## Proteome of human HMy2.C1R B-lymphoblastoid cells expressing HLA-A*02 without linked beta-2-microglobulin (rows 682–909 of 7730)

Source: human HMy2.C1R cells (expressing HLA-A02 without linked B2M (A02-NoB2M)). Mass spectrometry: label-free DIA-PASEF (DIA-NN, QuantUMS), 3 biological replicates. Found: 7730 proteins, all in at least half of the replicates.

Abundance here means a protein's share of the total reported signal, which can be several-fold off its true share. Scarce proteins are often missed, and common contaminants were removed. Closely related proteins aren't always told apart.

- EIF4B [P23588]  0.03%
- G3BP1 [Q13283]  0.03%
- XPO1 [O14980]  0.03%
- SGTA [O43765]  0.03%
- ALDOC [P09972]  0.03%
- GSDME [O60443]  0.03%
- SF1 [Q15637]  0.03%
- FNBP1 [Q96RU3]  0.03%
- LMAN2 [Q12907]  0.03%
- MLEC [Q14165]  0.03%
- NUP210 [Q8TEM1]  0.03%
- HDGF [P51858]  0.03%
- SRP68 [Q9UHB9]  0.03%
- PRKCSH [P14314]  0.03%
- PPIH [O43447]  0.03%
- PFDN5 [Q99471]  0.03%
- SH3BGRL [O75368]  0.03%
- DYNC1H1 [Q14204]  0.03%
- SLC1A4 [P43007]  0.03%
- UFM1 [P61960]  0.03%
- CD53 [P19397]  0.03%
- PRPF8 [Q6P2Q9]  0.03%
- TBK1 [Q9UHD2]  0.029%
- SF3A3 [Q12874]  0.029%
- SLK [Q9H2G2]  0.029%
- ARPC2 [O15144]  0.029%
- CLIC4 [Q9Y696]  0.029%
- PUF60 [Q9UHX1]  0.029%
- EIF3I [Q13347]  0.029%
- UBE2D3 [P61077]  0.029%
- ABR [Q12979]  0.029%
- EIF3D [O15371]  0.029%
- STK26 [Q9P289]  0.029%
- HSPA4L [O95757]  0.029%
- LSM2 [Q9Y333]  0.029%
- STT3A [P46977]  0.029%
- MYBBP1A [Q9BQG0]  0.029%
- MAT2A [P31153]  0.029%
- VCL [P18206]  0.029%
- ARPC1B [O15143]  0.029%
- RBM14 [Q96PK6]  0.029%
- SF3A1 [Q15459]  0.029%
- BTK [Q06187]  0.029%
- PCMT1 [P22061]  0.029%
- BAX [Q07812]  0.029%
- MOGS [Q13724]  0.029%
- TLE3 [Q04726]  0.029%
- PSMB1 [P20618]  0.029%
- ITPA [Q9BY32]  0.029%
- EFTUD2 [Q15029]  0.029%
- RILPL2 [Q969X0]  0.029%
- NAPA [P54920]  0.029%
- MARS1 [P56192]  0.029%
- WDR36 [Q8NI36]  0.029%
- CTSH [P09668]  0.029%
- UQCRC1 [P31930]  0.029%
- SAE1 [Q9UBE0]  0.028%
- CPNE1 [Q99829]  0.028%
- RTRAF [Q9Y224]  0.028%
- ISG20 [Q96AZ6]  0.028%
- ARL1 [P40616]  0.028%
- STRAP [Q9Y3F4]  0.028%
- FASN [P49327]  0.028%
- RAD23B [P54727]  0.028%
- PPA2 [Q9H2U2]  0.028%
- JPT1 [Q9UK76]  0.028%
- IGF2BP1 [Q9NZI8]  0.028%
- RAC1 [P63000]  0.028%
- CTSC [P53634]  0.028%
- ATXN10 [Q9UBB4]  0.028%
- BCAT1 [P54687]  0.028%
- FABP5 [Q01469]  0.028%
- HDLBP [Q00341]  0.028%
- HM13 [Q8TCT9]  0.028%
- REEP5 [Q00765]  0.028%
- IDH3B [O43837]  0.028%
- EIF4E [P06730]  0.028%
- SRRT [Q9BXP5]  0.028%
- CNPY2 [Q9Y2B0]  0.028%
- EBI3 [Q14213]  0.028%
- VDAC3 [Q9Y277]  0.028%
- RAD50 [Q92878]  0.028%
- HADHB [P55084]  0.028%
- TMED2 [Q15363]  0.028%
- PRDX5 [P30044]  0.028%
- CTPS1 [P17812]  0.028%
- BRIX1 [Q8TDN6]  0.028%
- USP14 [P54578]  0.028%
- AIP [O00170]  0.028%
- SASH3 [O75995]  0.028%
- PDHB [P11177]  0.028%
- PMVK [Q15126]  0.028%
- SUGT1 [Q9Y2Z0]  0.027%
- CALU [O43852]  0.027%
- COPB1 [P53618]  0.027%
- PPP1CA [P62136]  0.027%
- PSMB6 [P28072]  0.027%
- ACYP1 [P07311]  0.027%
- LSM4 [Q9Y4Z0]  0.027%
- TOX4 [O94842]  0.027%
- IKZF3 [Q9UKT9]  0.027%
- ADRM1 [Q16186]  0.027%
- ZC3H15 [Q8WU90]  0.027%
- NAA50 [Q9GZZ1]  0.027%
- SUMO2 [P61956]  0.027%
- EIF3E [P60228]  0.027%
- MYG1 [Q9HB07]  0.027%
- PRPS1 [P60891]  0.027%
- TMEM167A [Q8TBQ9]  0.027%
- PDHX [O00330]  0.027%
- IDI1 [Q13907]  0.027%
- DNAJB11 [Q9UBS4]  0.027%
- AHSA1 [O95433]  0.027%
- PPM1B [O75688]  0.027%
- UQCR10 [Q9UDW1]  0.027%
- NIPSNAP1 [Q9BPW8]  0.027%
- CDV3 [Q9UKY7]  0.027%
- RAB8A [P61006]  0.026%
- PSMD7 [P51665]  0.026%
- PFDN4 [Q9NQP4]  0.026%
- NFKB1 [P19838]  0.026%
- BUB3 [O43684]  0.026%
- MCM6 [Q14566]  0.026%
- CD22 [P20273]  0.026%
- CSNK2A1 [P68400]  0.026%
- MT-ND2 [P03891]  0.026%
- BCAP31 [P51572]  0.026%
- ALDH3A2 [P51648]  0.026%
- PRPF19 [Q9UMS4]  0.026%
- TOMM40 [O96008]  0.026%
- NUP93 [Q8N1F7]  0.026%
- NSUN2 [Q08J23]  0.026%
- TIPRL [O75663]  0.026%
- RHOG [P84095]  0.026%
- USP7 [Q93009]  0.026%
- SRRM1 [Q8IYB3]  0.026%
- BST2 [Q10589]  0.026%
- CRKL [P46109]  0.026%
- RBM8A [Q9Y5S9]  0.026%
- PDCD5 [O14737]  0.026%
- MTA3 [Q9BTC8]  0.026%
- PDXK [O00764]  0.026%
- PPIF [P30405]  0.026%
- NDUFA8 [P51970]  0.026%
- PEF1 [Q9UBV8]  0.026%
- TSN [Q15631]  0.026%
- PCYT1A [P49585]  0.025%
- RRP12 [Q5JTH9]  0.025%
- USO1 [O60763]  0.025%
- TIMM44 [O43615]  0.025%
- ECH1 [Q13011]  0.025%
- CYRIB [Q9NUQ9]  0.025%
- UBE2K [P61086]  0.025%
- VASP [P50552]  0.025%
- CD2AP [Q9Y5K6]  0.025%
- SEC61A1 [P61619]  0.025%
- DCTPP1 [Q9H773]  0.025%
- AKR1A1 [P14550]  0.025%
- IGF2BP3 [O00425]  0.025%
- ERGIC1 [Q969X5]  0.025%
- COPA [P53621]  0.025%
- UGP2 [Q16851]  0.025%
- PSME3 [P61289]  0.025%
- PDHA1 [P08559]  0.025%
- NPEPPS [P55786]  0.025%
- UCHL5 [Q9Y5K5]  0.025%
- CTNNBL1 [Q8WYA6]  0.025%
- RIDA [P52758]  0.025%
- PSMC6 [P62333]  0.025%
- AIMP1 [Q12904]  0.025%
- GBP2 [P32456]  0.025%
- RPS6KA1 [Q15418]  0.025%
- EIF3K [Q9UBQ5]  0.025%
- GPX4 [P36969]  0.025%
- DDX24 [Q9GZR7]  0.025%
- PPP5C [P53041]  0.025%
- PLEC [Q15149]  0.025%
- DICER1 [Q9UPY3]  0.025%
- SF3B5 [Q9BWJ5]  0.025%
- PDCD10 [Q9BUL8]  0.025%
- GSTK1 [Q9Y2Q3]  0.025%
- XPNPEP1 [Q9NQW7]  0.024%
- ENO3 [P13929]  0.024%
- UBE2M [P61081]  0.024%
- DCTN1 [Q14203]  0.024%
- BCLAF1 [Q9NYF8]  0.024%
- ABCF2 [Q9UG63]  0.024%
- HMOX2 [P30519]  0.024%
- LASP1 [Q14847]  0.024%
- ROCK1 [Q13464]  0.024%
- NAXE [Q8NCW5]  0.024%
- CASP3 [P42574]  0.024%
- ANXA11 [P50995]  0.024%
- SRPRB [Q9Y5M8]  0.024%
- IDH1 [O75874]  0.024%
- ATL3 [Q6DD88]  0.024%
- FAH [P16930]  0.024%
- CHCHD3 [Q9NX63]  0.024%
- DDX1 [Q92499]  0.024%
- DBNL [Q9UJU6]  0.024%
- CSTF1 [Q05048]  0.024%
- CLNS1A [P54105]  0.024%
- TECR [Q9NZ01]  0.024%
- IRF3 [Q14653]  0.024%
- PPP2CA [P67775]  0.024%
- CHORDC1 [Q9UHD1]  0.024%
- CAB39L [Q9H9S4]  0.024%, detected in 2 of 3
- SURF4 [O15260]  0.024%
- FSCN1 [Q16658]  0.024%
- GTF2I [P78347]  0.024%
- HACD3 [Q9P035]  0.024%
- TBCB [Q99426]  0.024%
- DPP3 [Q9NY33]  0.024%
- AKR7A2 [O43488]  0.024%
- RAB35 [Q15286]  0.024%
- HAT1 [O14929]  0.024%
- G6PD [P11413]  0.024%
- PLIN3 [O60664]  0.024%
- SUMO1 [P63165]  0.024%
- DNPEP [Q9ULA0]  0.024%
- GNAS [Q5JWF2]  0.023%
- DUT [P33316]  0.023%
- UPF1 [Q92900]  0.023%
- SF3B6 [Q9Y3B4]  0.023%
- TOR1AIP1 [Q5JTV8]  0.023%
- LRRC47 [Q8N1G4]  0.023%
- OXCT1 [P55809]  0.023%
- BUD13 [Q9BRD0]  0.023%